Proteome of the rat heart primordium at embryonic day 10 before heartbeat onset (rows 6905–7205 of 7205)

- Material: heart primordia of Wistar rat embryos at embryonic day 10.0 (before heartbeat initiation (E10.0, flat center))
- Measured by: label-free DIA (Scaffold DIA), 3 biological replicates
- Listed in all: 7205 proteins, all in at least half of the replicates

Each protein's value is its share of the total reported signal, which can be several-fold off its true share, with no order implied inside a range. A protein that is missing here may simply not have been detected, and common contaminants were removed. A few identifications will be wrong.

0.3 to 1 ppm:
- A0A0G2JYY8 (Gp_dh_N domain-containing protein)
- Acss2
- Alx1
- Arhgap42
- Arnt2
- Atp9b
- B3galnt1
- B3galnt2
- Cadm3
- Camk1d
- Cbr3
- Ccdc177
- Ccnd3
- Ccnl1
- Ccnl2
- Ccny
- Cd93
- Cd99
- Cdr2l
- Col7a1
- Cox4i2
- Cpne2
- Cpxm1
- Crat
- Creb3l2
- Ctnna2
- Cyp26c1
- Ddx58
- Dgkk
- Dnttip1
- Dusp27
- Ehbp1l1
- Enpp1
- Epb41l1
- Epx
- Erg
- F1M2M6 (NTF2 domain-containing protein)
- F8a1
- Fam160b2
- Fam83h
- Filip1
- Flywch1
- Frmd8
- Gab2
- Gfod1
- Glrx5
- Gna12
- Gtdc1
- Habp4
- Helz2
- Hmcn1
- Icam4
- Inpp5a
- Jph2
- Kcnj5
- Lgals9
- Lmod1
- LOC100363405
- LOC102551539
- LOC102555635
- LOC103691893
- LOC134480898
- M0R6B4 (60S ribosomal protein L9)
- M0RAB8 (Ig-like domain-containing protein)
- Mapk13
- Mark4
- Megf8
- Mief2
- Mrpl30
- Myo9a
- Myocd
- Nhsl1
- Nlgn3
- Nuak2
- Oit3
- Pacsin1
- Pcmtd2
- Pde1b
- Pde9a
- Pign
- Plcd3
- Plekhg2
- Polr2d
- Pomgnt1
- Ppp6r2
- Pprc1
- Prickle1
- Prkab2
- Prss23
- Rab11fip5
- Rapgef2
- Rarg
- Rassf1
- Rcor3
- RGD1306271
- RGD1310429
- Rgs10
- Rhou
- Ric8b
- Rnf149
- Rraga
- RragB
- Saal1
- Sall3
- Sema3f
- Serpinb10
- Sfxn2
- Skil
- Slc12a9
- Slc38a5
- Smurf2
- Spidr
- Spry4
- St3gal5
- Stk25
- Syk
- Synpo2
- Sytl4
- Tada2b
- Taf1b
- Tcf4
- Tdrkh
- Tgfbi
- Thbs3
- Thnsl1
- Tmcc1
- Tmem129
- Tnfrsf19
- Trerf1
- Ttc17
- Urgcp
- Uxt
- Vps54
- Wasf3
- Wwtr1
- Zbed4
- Zbtb16
- Zcchc14
- Zfp184
- Zfp277
- Zfp36l2
- Zfp64
- Zfp800
- Zfp82
- Zhx1
- Znf660
- Znrd2

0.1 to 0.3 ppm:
- AABR07048397.1 (RRM domain-containing protein)
- Acss1 (Acetyl-coenzyme A synthetase)
- Agfg2 (ArfGAP with FG repeats 2)
- Aldh1l1 (Cytosolic 10-formyltetrahydrofolate dehydrogenase)
- Ammecr1 (AMMECR nuclear protein 1)
- Ano10 (Anoctamin)
- Ap4b1 (AP complex subunit beta)
- Ap4e1 (AP-4 complex subunit epsilon)
- Arf2 (ADP-ribosylation factor 2)
- Arl13b (ADP-ribosylation factor-like GTPase 13B)
- B3gat3 (Galactosylgalactosylxylosylprotein 3-beta-glucuronosyltransferase)
- Bicd1 (BICD cargo adaptor 1)
- Bola3 (BolA family member 3)
- C2cd2 (C2 calcium-dependent domain-containing 2)
- Calcrl (Calcitonin gene-related peptide type 1 receptor)
- Cd40 (B-cell surface antigen CD40)
- Cep83 (Centrosomal protein of 83 kDa)
- Cldnd1 (Claudin domain containing 1, isoform CRA_b)
- Cox5b (Cytochrome c oxidase subunit 5B, mitochondrial)
- Cpeb4 (Cytoplasmic polyadenylation element-binding protein 4)
- Cyp4f17 (Cytochrome P450, family 4, subfamily f, polypeptide 17)
- Dact1 (Dishevelled-binding antagonist of beta-catenin 1)
- Def6 (DEF6 guanine nucleotide exchange factor)
- Dlc1 (Rho GTPase-activating protein 7)
- Dnajc27 (DnaJ homolog subfamily C member 27)
- Dusp22 (Dual specificity phosphatase 22 (Predicted), isoform CRA_a)
- Echdc2 (Enoyl CoA hydratase domain-containing 2)
- Elane (Elastase 2, neutrophil (Predicted))
- Entpd4 (Ectonucleoside triphosphate diphosphohydrolase 4)
- Ets1 (Protein C-ets-1)
- Fam172a (Family with sequence similarity 172, member A)
- Fancg (FA complementation group G)
- Fbxo45 (F-box/SPRY domain-containing protein 1)
- Fkbpl (FK506-binding protein-like)
- Glb1l (Galactosidase, beta 1-like)
- Gli2 (GLI family zinc finger 2)
- Gnb3 (Guanine nucleotide-binding protein G(I)/G(S)/G(T) subunit beta-3)
- Gucy1a1 (Guanylate cyclase soluble subunit alpha-1)
- Hcfc2 (Host cell factor 2)
- Hdac5 (Histone deacetylase)
- Hexim2 (HEXIM P-TEFb complex subunit 2)
- Kifc3 (Kinesin-like protein)
- Klhdc10 (Kelch domain-containing protein 10)
- Klhl21 (Kelch-like protein 21)
- Kpna5 (Importin subunit alpha-6)
- Lacc1 (Laccase domain-containing 1)
- Lgals3bp (Galectin-3-binding protein)
- LOC100360380 (Zinc finger protein 457-like)
- LOC100910755 (RUN and FYVE domain-containing protein 2-like)
- LOC100912478 (Vacuolar ATPase assembly integral membrane protein VMA21)
- LOC103690888 (Ribosomal protein)
- LOC108348145 (Zinc finger protein 7-like)
- LOC120096209 (Gp_dh_N domain-containing protein)
- LOC120101714 (Glyceraldehyde-3-phosphate dehydrogenase)
- LOC682206 (Similar to Zinc finger protein 208)
- Mast2 (Non-specific serine/threonine protein kinase)
- Mef2a (Myocyte-specific enhancer factor 2A)
- Mettl15 (Methyltransferase-like 15)
- Mgrn1 (E3 ubiquitin-protein ligase MGRN1)
- Micall1 (MICAL-like protein 1)
- Mpped2 (Metallophosphoesterase MPPED2)
- N4bp3 (Nedd4 binding protein 3)
- Nab1 (NGFI-A-binding protein 1)
- Ndfip1 (NEDD4 family-interacting protein 1)
- Nfatc3 (Nuclear factor of activated T-cells, cytoplasmic 3)
- Nr2f2 (COUP transcription factor 2)
- Osbpl10 (Oxysterol-binding protein)
- Osbpl7 (Oxysterol-binding protein)
- Pcsk6 (Proprotein convertase subtilisin/kexin type 6)
- Pde4d (3',5'-cyclic-AMP phosphodiesterase 4D)
- Pick1 (PRKCA-binding protein)
- Pik3cb (Phosphatidylinositol 4,5-bisphosphate 3-kinase catalytic subunit beta isoform)
- Plbd1 (Phospholipase B-like 1)
- Popdc1 (Popeye domain-containing protein 1)
- Prox1 (Prospero homeobox 1)
- Ptprd (Protein-tyrosine-phosphatase)
- Q6AXP1 (Uncharacterized protein C19orf44 homolog)
- Rab11fip2 (RAB11 family interacting protein 2 (Class I) (Predicted), isoform CRA_a)
- Rab22a (RAB22A, member RAS oncogene family)
- Rab27b (Ras-related protein Rab-27B)
- Radil (RCG42648, isoform CRA_a)
- Rdh13 (Retinol dehydrogenase 13)
- Reln (Reelin)
- RGD1565222 (Similar to RIKEN cDNA 4931414P19)
- Rnf146 (E3 ubiquitin-protein ligase RNF146)
- Rpgrip1l (Rpgrip1-like)
- RT1-A1 (RT1 class Ia, locus A1)
- RT1-A2 (RT1 class I, A2)
- Rundc3a (RUN domain-containing 3A)
- S100a8 (Protein S100-A8)
- Scarf1 (Scavenger receptor class F, member 1)
- Slc7a3 (Cationic amino acid transporter 3)
- Slx4 (SLX4 structure-specific endonuclease subunit)
- Snapc2 (snRNA-activating protein complex subunit 2)
- Sox5 (Transcription factor SOX-5)
- Sprtn (DNA-dependent metalloprotease SPRTN)
- St3gal4 (CMP-N-acetylneuraminate-beta-galactosamide-alpha-2,3-sialyltransferase 4)
- Suco (SUN domain-containing ossification factor)
- Taok3 (Serine/threonine-protein kinase TAO3)
- Tbx20 (T-box 20 (Predicted), isoform CRA_d)
- Tcaf2 (TRPM8 channel-associated factor 2)
- Tceal6 (Transcription elongation factor A (SII)-like 6)
- Tgfb1 (Transforming growth factor beta-1 proprotein)
- Tpst2 (Protein-tyrosine sulfotransferase 2)
- Ttc7b (Tetratricopeptide repeat domain 7B)
- Unc5c (Netrin receptor UNC5C)
- Vamp2 (Vesicle-associated membrane protein 2)
- Wdr86 (WD repeat domain 86)
- Wrap53 (Telomerase Cajal body protein 1)
- Zcchc24 (Uncharacterized protein RGD1306164_predicted)
- Zfhx3 (Zinc finger homeobox 3)
- Zfp1 (Zinc finger protein 1)
- Zfp2 (Zinc finger protein 2)
- Zfp275 (Zinc finger protein 275)
- Zfp287 (Zinc finger protein 287)
- Zfp319 (Zinc finger protein 319)
- Zfp35 (Zinc finger protein 35)
- Zfp362 (Similar to Cas-associated zinc finger protein (Predicted), isoform CRA_b)
- Zfp507 (Zinc finger protein 507)
- Zfp868 (RCG38800, isoform CRA_a)
- Zfp933 (Zinc finger protein 933)
- Zfpm2 (Zinc finger protein, multitype 2)

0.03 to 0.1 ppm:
- Adamts12
- Adamts9
- Clec3b
- Eepd1
- ENSRNOG00000066380
- Fam210b
- Foxo1
- Galnt10
- Gpat3
- Grhl2
- Hecw2
- Itgb2
- Lrp12
- Mafb
- NEWGENE_1582994
- Ophn1
- Pdss2
- Pigq
- Pqlc3
- Rps2-ps42
- Sh3bp5
- Slc25a28
- Ssh2
- Tpi1l1
- Trpm7
- Usp45

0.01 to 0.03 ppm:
- F1LXA1 (Uncharacterized protein)
- Plekhg5 (Pleckstrin homology domain-containing family G member 5)
- Slc4a4 (Electrogenic sodium bicarbonate cotransporter 1)

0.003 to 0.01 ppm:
- C1s
- Pxk
- Shc2